== RHTO_06526 – Autophagy-related protein in Rhodotorula toruloides [M7WJU4] ==

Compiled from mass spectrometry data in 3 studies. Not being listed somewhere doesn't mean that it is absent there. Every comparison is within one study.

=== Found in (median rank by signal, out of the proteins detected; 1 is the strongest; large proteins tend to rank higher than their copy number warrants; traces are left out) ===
- cultured cells	rank 390 of 2600 (2 studies, 290 to 480)

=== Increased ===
- xylose vs glucose as sole carbon source — Rhodotorula toruloides CBS 14 cells grown in batch bioreactor cultures under nitrogen limitation — 1.7x (n=3)
- 168 h late stationary phase vs 48 h exponential phase — Rhodotorula toruloides cells grown on xylose in batch bioreactors — 1.6x (n=3)